GC-MS profile of serum from male C57BL/6J mice on normal drinking water after air exposure

Serum from 8-week-old male C57BL/6J mice that drank plain water for two weeks and then breathed ambient air for three hours was analysed by gas chromatography-mass spectrometry. This platform covers volatile-after-derivatization compounds such as sterols, fatty acids, sugars and polyols. These mice are the reference group in a study of gut microbes and ozone responses.

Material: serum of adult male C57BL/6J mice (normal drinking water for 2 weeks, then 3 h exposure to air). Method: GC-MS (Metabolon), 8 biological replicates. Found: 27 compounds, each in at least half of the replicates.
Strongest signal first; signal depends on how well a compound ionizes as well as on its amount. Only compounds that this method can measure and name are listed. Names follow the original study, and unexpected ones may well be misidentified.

Cholesterol; 2-Hydroxybutyric acid; Glycine; Oleic acid; Campesterol; 2-Hydroxyisobutyric acid; Glycolic acid; 2-Hydroxyglutaric acid; Sorbitol; Ascorbic acid: detected in 6 of 8; Erythritol; Xylose.
alpha-Tocopherol; cis-Vaccenic acid; Cholestanol; DG 16:0_16:0: detected in 6 of 8; Inositol 1-phosphate; beta-Sitosterol; MG 18:0; Arabonic acid; Sarcosine: detected in 6 of 8; Arabinose: detected in 5 of 8; Arabitol; Xylonic acid.
beta-Alanine: detected in 6 of 8; Ribulose: detected in 6 of 8; Xylitol: detected in 5 of 8.

Cholesterol is prominent, accompanied by the plant sterols campesterol and beta-sitosterol, which come from the chow diet. Sugar alcohols such as sorbitol, erythritol, arabitol and xylitol, along with alpha-tocopherol and ascorbate, are also detected.